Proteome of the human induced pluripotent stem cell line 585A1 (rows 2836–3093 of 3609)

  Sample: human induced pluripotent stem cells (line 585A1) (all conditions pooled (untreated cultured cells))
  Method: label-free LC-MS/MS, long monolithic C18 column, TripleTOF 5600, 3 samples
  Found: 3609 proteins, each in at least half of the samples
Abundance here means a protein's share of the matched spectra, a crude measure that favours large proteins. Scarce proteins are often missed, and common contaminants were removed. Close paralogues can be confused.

  ARL6IP4 ADP-ribosylation factor-like protein 6-interacting protein 4 — 43 ppm
  PIAS1 E3 SUMO-protein ligase PIAS1 — 43 ppm
  EXOC5 Exocyst complex component 5 — 43 ppm
  ERCC3 General transcription and DNA repair factor IIH helicase/translocase subunit XPB — 43 ppm
  CAB39 Calcium-binding protein 39 — 43 ppm
  TBC1D31 TBC1 domain family member 31 — 43 ppm
  TMED3 Transmembrane emp24 domain-containing protein 3 — 43 ppm
  UTP25 U3 small nucleolar RNA-associated protein 25 homolog — 43 ppm
  GIPC1 PDZ domain-containing protein GIPC1 — 43 ppm
  SNX1 Sorting nexin-1 — 43 ppm
  CHP1 Calcineurin B homologous protein 1 — 43 ppm
  GDAP1 Ganglioside-induced differentiation-associated protein 1 — 43 ppm
  KCMF1 E3 ubiquitin-protein ligase KCMF1 — 43 ppm
  FNTA Protein farnesyltransferase/geranylgeranyltransferase type-1 subunit alpha — 43 ppm, detected in 2 of 3
  NCOA5 Nuclear receptor coactivator 5 — 43 ppm, detected in 2 of 3
  NOB1 RNA-binding protein NOB1 — 43 ppm, detected in 2 of 3
  NUCKS1 Nuclear ubiquitous casein and cyclin-dependent kinase substrate 1 — 43 ppm, detected in 2 of 3
  PDLIM7 PDZ and LIM domain protein 7 — 43 ppm
  EPB41L5 Band 4.1-like protein 5 — 43 ppm
  OXA1L Mitochondrial inner membrane protein OXA1L — 43 ppm
  TUBB4A Tubulin beta-4A chain — 43 ppm
  UBAC2 Ubiquitin-associated domain-containing protein 2 — 43 ppm
  SMYD5 Protein-lysine N-trimethyltransferase SMYD5 — 43 ppm
  SH3GLB2 Endophilin-B2 — 43 ppm
  SEMA4C Semaphorin-4C — 43 ppm
  BABAM2 BRISC and BRCA1-A complex member 2 — 43 ppm
  CNN1 Calponin-1 — 43 ppm
  POLB DNA polymerase beta — 43 ppm
  H1-0 Histone H1.0 — 42 ppm, detected in 2 of 3
  SWAP70 Switch-associated protein 70 — 42 ppm, detected in 2 of 3
  SH3BP4 SH3 domain-binding protein 4 — 42 ppm, detected in 2 of 3
  XPNPEP3 Xaa-Pro aminopeptidase 3 — 40 ppm, detected in 2 of 3
  GAPVD1 GTPase-activating protein and VPS9 domain-containing protein 1 — 40 ppm, detected in 2 of 3
  EXOC6B Exocyst complex component 6B — 40 ppm, detected in 2 of 3
  LARGE2 Xylosyl- and glucuronyltransferase LARGE2 — 40 ppm, detected in 2 of 3
  MTPN Myotrophin — 40 ppm, detected in 2 of 3
  YY1 Transcriptional repressor protein YY1 — 40 ppm, detected in 2 of 3
  BSDC1 BSD domain-containing protein 1 — 40 ppm, detected in 2 of 3
  ECT2 Protein ECT2 — 40 ppm, detected in 2 of 3
  AP1S2 AP-1 complex subunit sigma-2 — 40 ppm
  ERBB2 Receptor tyrosine-protein kinase erbB-2 — 40 ppm
  MRPS17 Small ribosomal subunit protein uS17m — 40 ppm
  UQCC1 Ubiquinol-cytochrome c reductase complex assembly factor 1 — 40 ppm
  NFYB Nuclear transcription factor Y subunit beta — 40 ppm
  SEC61A2 Protein transport protein Sec61 subunit alpha isoform 2 — 40 ppm
  MGMT Methylated-DNA--protein-cysteine methyltransferase — 40 ppm
  TAF5 Transcription initiation factor TFIID subunit 5 — 40 ppm
  CDK2AP1 Cyclin-dependent kinase 2-associated protein 1 — 40 ppm
  MRPS7 Small ribosomal subunit protein uS7m — 40 ppm
  TOM1 Target of Myb1 membrane trafficking protein — 40 ppm
  PDE12 2',5'-phosphodiesterase 12 — 40 ppm
  CNMD Leukocyte cell-derived chemotaxin 1 — 40 ppm
  RAP1GDS1 Rap1 GTPase-GDP dissociation stimulator 1 — 40 ppm
  RBFA Putative ribosome-binding factor A, mitochondrial — 40 ppm
  CCNL1 Cyclin-L1 — 40 ppm
  LACTB2 Endoribonuclease LACTB2 — 40 ppm
  A1BG Alpha-1B-glycoprotein — 40 ppm
  RNF40 E3 ubiquitin-protein ligase BRE1B — 40 ppm
  ATP2B4 Plasma membrane calcium-transporting ATPase 4 — 40 ppm
  UPF3B Regulator of nonsense transcripts 3B — 40 ppm
  RAB23 Ras-related protein Rab-23 — 40 ppm
  CAMSAP3 Calmodulin-regulated spectrin-associated protein 3 — 40 ppm
  TXLNG Gamma-taxilin — 40 ppm
  PPM1B Protein phosphatase 1B — 40 ppm
  PRR36 Proline-rich protein 36 — 40 ppm
  ATRAID All-trans retinoic acid-induced differentiation factor — 40 ppm
  PRPSAP1 Phosphoribosyl pyrophosphate synthase-associated protein 1 — 40 ppm
  YEATS4 YEATS domain-containing protein 4 — 40 ppm
  CYB5R2 NADH-cytochrome b5 reductase 2 — 40 ppm
  ZMYM1 Zinc finger MYM-type protein 1 — 40 ppm, detected in 2 of 3
  SUCLG1 Succinate--CoA ligase [ADP/GDP-forming] subunit alpha, mitochondrial — 40 ppm, detected in 2 of 3
  PARD3 Partitioning defective 3 homolog — 40 ppm, detected in 2 of 3
  NUDCD1 NudC domain-containing protein 1 — 40 ppm, detected in 2 of 3
  ODR4 Protein odr-4 homolog — 40 ppm, detected in 2 of 3
  TMBIM6 Bax inhibitor 1 — 40 ppm
  MRPL2 Large ribosomal subunit protein uL2m — 40 ppm
  LRRN1 Leucine-rich repeat neuronal protein 1 — 40 ppm
  ALCAM CD166 antigen — 40 ppm
  WFS1 Wolframin — 40 ppm
  TRIOBP TRIO and F-actin-binding protein — 40 ppm
  MED14 Mediator of RNA polymerase II transcription subunit 14 — 40 ppm
  ECSIT Evolutionarily conserved signaling intermediate in Toll pathway, mitochondrial — 40 ppm
  WASHC2A WASH complex subunit 2A — 40 ppm
  TRMT11 tRNA (guanine(10)-N(2))-methyltransferase TRMT11 — 40 ppm
  PML Protein PML — 40 ppm
  FXR2 RNA-binding protein FXR2 — 40 ppm
  CMPK1 UMP-CMP kinase — 40 ppm
  GCC2 GRIP and coiled-coil domain-containing protein 2 — 40 ppm
  CNOT3 CCR4-NOT transcription complex subunit 3 — 40 ppm
  NDUFC2 NADH dehydrogenase [ubiquinone] 1 subunit C2 — 40 ppm
  NSMCE4A Non-structural maintenance of chromosomes element 4 homolog A — 40 ppm
  ARAP1 Arf-GAP with Rho-GAP domain, ANK repeat and PH domain-containing protein 1 — 40 ppm
  ANXA1 Annexin A1 — 40 ppm
  AURKA Aurora kinase A — 40 ppm
  CCDC12 Coiled-coil domain-containing protein 12 — 40 ppm
  FASTKD1 FAST kinase domain-containing protein 1, mitochondrial — 40 ppm
  RAB43 Ras-related protein Rab-43 — 40 ppm
  ITPR3 Inositol 1,4,5-trisphosphate-gated calcium channel ITPR3 — 40 ppm
  CWC15 Spliceosome-associated protein CWC15 homolog — 40 ppm
  CDK2 Cyclin-dependent kinase 2 — 40 ppm, detected in 2 of 3
  AGFG1 Arf-GAP domain and FG repeat-containing protein 1 — 40 ppm, detected in 2 of 3
  VAMP2 Vesicle-associated membrane protein 2 — 40 ppm, detected in 2 of 3
  DHRS7B Dehydrogenase/reductase SDR family member 7B — 38 ppm, detected in 2 of 3
  SLC25A15 Mitochondrial ornithine transporter 1 — 38 ppm, detected in 2 of 3
  EXOC7 Exocyst complex component 7 — 38 ppm, detected in 2 of 3
  PISD Phosphatidylserine decarboxylase proenzyme, mitochondrial — 38 ppm, detected in 2 of 3
  TRAPPC4 Trafficking protein particle complex subunit 4 — 38 ppm, detected in 2 of 3
  FTL Ferritin light chain — 38 ppm, detected in 2 of 3
  NF1 Neurofibromin — 38 ppm, detected in 2 of 3
  DCUN1D5 DCN1-like protein 5 — 38 ppm, detected in 2 of 3
  UBE4A Ubiquitin conjugation factor E4 A — 38 ppm, detected in 2 of 3
  ATPAF2 ATP synthase mitochondrial F1 complex assembly factor 2 — 37 ppm
  UQCC2 Ubiquinol-cytochrome c reductase complex assembly factor 2 — 37 ppm
  SHPRH E3 ubiquitin-protein ligase SHPRH — 37 ppm
  SAP30BP SAP30-binding protein — 37 ppm
  VANGL2 Vang-like protein 2 — 37 ppm
  PFDN1 Prefoldin subunit 1 — 37 ppm
  XPO4 Exportin-4 — 37 ppm
  RPF1 Ribosome production factor 1 — 37 ppm
  TFIP11 Tuftelin-interacting protein 11 — 37 ppm
  MRM3 rRNA methyltransferase 3, mitochondrial — 37 ppm
  POLR2L DNA-directed RNA polymerases I, II, and III subunit RPABC5 — 37 ppm
  GSK3B Glycogen synthase kinase-3 beta — 37 ppm
  VEZT Vezatin — 37 ppm
  UBAP2 Ubiquitin-associated protein 2 — 37 ppm
  SCYL2 SCY1-like protein 2 — 37 ppm
  STX3 Syntaxin-3 — 37 ppm
  RTN4IP1 NAD(P)H oxidoreductase RTN4IP1, mitochondrial — 37 ppm
  SUDS3 Sin3 histone deacetylase corepressor complex component SDS3 — 37 ppm
  MRPL22 Large ribosomal subunit protein uL22m — 37 ppm
  CUSTOS Protein CUSTOS — 37 ppm
  KDM3A Lysine-specific demethylase 3A — 37 ppm
  PGP Glycerol-3-phosphate phosphatase — 37 ppm
  RRAS Ras-related protein R-Ras — 37 ppm
  UBE4B Ubiquitin conjugation factor E4 B — 37 ppm
  TNPO2 Transportin-2 — 37 ppm
  ABCC1 Multidrug resistance-associated protein 1 — 37 ppm
  GATM Glycine amidinotransferase, mitochondrial — 37 ppm
  MED1 Mediator of RNA polymerase II transcription subunit 1 — 37 ppm
  EPN2 Epsin-2 — 37 ppm
  C11orf98 Uncharacterized protein C11orf98 — 37 ppm
  HAX1 HCLS1-associated protein X-1 — 37 ppm
  TAF8 Transcription initiation factor TFIID subunit 8 — 37 ppm
  LPCAT3 Lysophospholipid acyltransferase 5 — 37 ppm
  BCS1L Mitochondrial chaperone BCS1 — 37 ppm
  MAIP1 m-AAA protease-interacting protein 1, mitochondrial — 37 ppm
  ANAPC4 Anaphase-promoting complex subunit 4 — 37 ppm
  ATG3 Ubiquitin-like-conjugating enzyme ATG3 — 37 ppm
  KIF14 Kinesin-like protein KIF14 — 37 ppm
  GADD45GIP1 Large ribosomal subunit protein mL64 — 37 ppm
  NUBP2 Cytosolic Fe-S cluster assembly factor NUBP2 — 37 ppm
  TRIM27 Zinc finger protein RFP — 37 ppm
  TMEM109 Voltage-gated monoatomic cation channel TMEM109 — 37 ppm
  BCL2L1 Bcl-2-like protein 1 — 37 ppm
  INTS8 Integrator complex subunit 8 — 37 ppm
  LCLAT1 Lysocardiolipin acyltransferase 1 — 37 ppm, detected in 2 of 3
  RAB25 Ras-related protein Rab-25 — 37 ppm, detected in 2 of 3
  VTI1B Vesicle transport through interaction with t-SNAREs homolog 1B — 37 ppm, detected in 2 of 3
  DPM3 Dolichol-phosphate mannosyltransferase subunit 3 — 37 ppm, detected in 2 of 3
  TRAPPC3 Trafficking protein particle complex subunit 3 — 37 ppm, detected in 2 of 3
  TK1 Thymidine kinase, cytosolic — 37 ppm, detected in 2 of 3
  MDK Midkine — 37 ppm, detected in 2 of 3
  NDUFB11 NADH dehydrogenase [ubiquinone] 1 beta subcomplex subunit 11, mitochondrial — 37 ppm, detected in 2 of 3
  RBM47 RNA-binding protein 47 — 37 ppm, detected in 2 of 3
  TFG Protein TFG — 37 ppm, detected in 2 of 3
  CCDC134 Coiled-coil domain-containing protein 134 — 37 ppm, detected in 2 of 3
  INTS15 Integrator complex subunit 15 — 37 ppm
  EMC3 ER membrane protein complex subunit 3 — 37 ppm
  KIFBP KIF-binding protein — 37 ppm
  JAGN1 Protein jagunal homolog 1 — 37 ppm
  KDM6A Lysine-specific demethylase 6A — 37 ppm
  DLGAP5 Disks large-associated protein 5 — 37 ppm
  ERCC6L DNA excision repair protein ERCC-6-like — 37 ppm
  HSPG2 Basement membrane-specific heparan sulfate proteoglycan core protein — 35 ppm, detected in 2 of 3
  LARP4B La-related protein 4B — 35 ppm, detected in 2 of 3
  SNRNP27 U4/U6.U5 small nuclear ribonucleoprotein 27 kDa protein — 35 ppm, detected in 2 of 3
  WDR11 WD repeat-containing protein 11 — 35 ppm, detected in 2 of 3
  TUBB6 Tubulin beta-6 chain — 35 ppm, detected in 2 of 3
  TRIM22 E3 ubiquitin-protein ligase TRIM22 — 35 ppm, detected in 2 of 3
  CLCC1 Chloride channel CLIC-like protein 1 — 35 ppm, detected in 2 of 3
  WDR48 WD repeat-containing protein 48 — 35 ppm, detected in 2 of 3
  BOD1L1 Biorientation of chromosomes in cell division protein 1-like 1 — 35 ppm, detected in 2 of 3
  LRCH4 Leucine-rich repeat and calponin homology domain-containing protein 4 — 35 ppm, detected in 2 of 3
  POLR2J3 DNA-directed RNA polymerase II subunit RPB11-b2 — 35 ppm
  ENPP4 Bis(5'-adenosyl)-triphosphatase ENPP4 — 35 ppm
  VRK2 Serine/threonine-protein kinase VRK2 — 35 ppm
  CDC16 Cell division cycle protein 16 homolog — 35 ppm
  NDUFB8 NADH dehydrogenase [ubiquinone] 1 beta subcomplex subunit 8, mitochondrial — 35 ppm
  CIAO1 Probable cytosolic iron-sulfur protein assembly protein CIAO1 — 35 ppm
  RASA2 Ras GTPase-activating protein 2 — 35 ppm
  DMAP1 DNA methyltransferase 1-associated protein 1 — 35 ppm
  VPS33A Vacuolar protein sorting-associated protein 33A — 35 ppm
  ZWILCH Protein zwilch homolog — 35 ppm
  PDZD11 PDZ domain-containing protein 11 — 35 ppm
  CCDC90B Coiled-coil domain-containing protein 90B, mitochondrial — 35 ppm
  TDRKH Tudor and KH domain-containing protein — 35 ppm
  BAX Apoptosis regulator BAX — 35 ppm
  PRPF39 Pre-mRNA-processing factor 39 — 35 ppm
  CDC23 Cell division cycle protein 23 homolog — 35 ppm
  LARP4 La-related protein 4 — 35 ppm
  EFHD2 EF-hand domain-containing protein D2 — 35 ppm
  GTPBP10 GTP-binding protein 10 — 35 ppm
  EP400 E1A-binding protein p400 — 35 ppm
  MRPL54 Large ribosomal subunit protein mL54 — 35 ppm
  SCAI Protein SCAI — 35 ppm
  GSTM2 Glutathione S-transferase Mu 2 — 35 ppm
  ARMC1 Armadillo repeat-containing protein 1 — 35 ppm
  RTCA RNA 3'-terminal phosphate cyclase — 35 ppm
  MAPK13 Mitogen-activated protein kinase 13 — 35 ppm
  PARD6B Partitioning defective 6 homolog beta — 35 ppm
  TSNAX Translin-associated protein X — 35 ppm
  TOX4 TOX high mobility group box family member 4 — 35 ppm
  RABL3 Rab-like protein 3 — 35 ppm, detected in 2 of 3
  TASOR Protein TASOR — 35 ppm, detected in 2 of 3
  SUMF2 Inactive C-alpha-formylglycine-generating enzyme 2 — 35 ppm, detected in 2 of 3
  AMT Aminomethyltransferase, mitochondrial — 35 ppm, detected in 2 of 3
  MRPS10 Small ribosomal subunit protein uS10m — 35 ppm, detected in 2 of 3
  THUMPD1 THUMP domain-containing protein 1 — 35 ppm, detected in 2 of 3
  SV2A Synaptic vesicle glycoprotein 2A — 35 ppm
  RAB31 Ras-related protein Rab-31 — 35 ppm
  MRPL20 Large ribosomal subunit protein bL20m — 35 ppm
  NRBP1 Nuclear receptor-binding protein — 35 ppm
  ERLEC1 Endoplasmic reticulum lectin 1 — 35 ppm
  TMED1 Transmembrane emp24 domain-containing protein 1 — 35 ppm
  SRSF4 Serine/arginine-rich splicing factor 4 — 35 ppm
  CHMP2A Charged multivesicular body protein 2a — 35 ppm
  CDV3 Protein CDV3 homolog — 35 ppm
  SAMD4B Protein Smaug homolog 2 — 35 ppm
  MNAT1 CDK-activating kinase assembly factor MAT1 — 35 ppm
  NAA10 N-alpha-acetyltransferase 10 — 35 ppm
  BAG2 BAG family molecular chaperone regulator 2 — 35 ppm
  BET1 BET1 homolog — 35 ppm
  MSMO1 Methylsterol monooxygenase 1 — 35 ppm
  MAN1A2 Mannosyl-oligosaccharide 1,2-alpha-mannosidase IB — 35 ppm
  RHEB GTP-binding protein Rheb — 35 ppm
  LHPP Phospholysine phosphohistidine inorganic pyrophosphate phosphatase — 35 ppm
  COPS7B COP9 signalosome complex subunit 7b — 35 ppm
  CLPP ATP-dependent Clp protease proteolytic subunit, mitochondrial — 35 ppm
  MIS18A Protein Mis18-alpha — 35 ppm
  PDF Peptide deformylase, mitochondrial — 35 ppm
  TEAD4 Transcriptional enhancer factor TEF-3 — 35 ppm
  TBP TATA-box-binding protein — 35 ppm
  ACTBL2 Beta-actin-like protein 2 — 35 ppm
  SLC12A7 Solute carrier family 12 member 7 — 35 ppm
  RBMX2 RNA-binding motif protein, X-linked 2 — 35 ppm
  ECE1 Endothelin-converting enzyme 1 — 34 ppm, detected in 2 of 3
  TMEM106B Transmembrane protein 106B — 34 ppm, detected in 2 of 3
  RPAP1 RNA polymerase II-associated protein 1 — 34 ppm, detected in 2 of 3
  COA3 Cytochrome c oxidase assembly factor 3 homolog, mitochondrial — 34 ppm, detected in 2 of 3
  KHDRBS3 KH domain-containing, RNA-binding, signal transduction-associated protein 3 — 34 ppm, detected in 2 of 3
  NOM1 Nucleolar MIF4G domain-containing protein 1 — 34 ppm, detected in 2 of 3
  MAP2K6 Dual specificity mitogen-activated protein kinase kinase 6 — 34 ppm, detected in 2 of 3
  AACS Acetoacetyl-CoA synthetase — 34 ppm, detected in 2 of 3
  AIF1L Allograft inflammatory factor 1-like — 34 ppm, detected in 2 of 3
  PPIL1 Peptidyl-prolyl cis-trans isomerase-like 1 — 32 ppm, detected in 2 of 3
  BACC1 BPTF-associated chromatin complex component 1 — 32 ppm, detected in 2 of 3
  PTPN12 Tyrosine-protein phosphatase non-receptor type 12 — 32 ppm, detected in 2 of 3
  NLRX1 NLR family member X1 — 32 ppm, detected in 2 of 3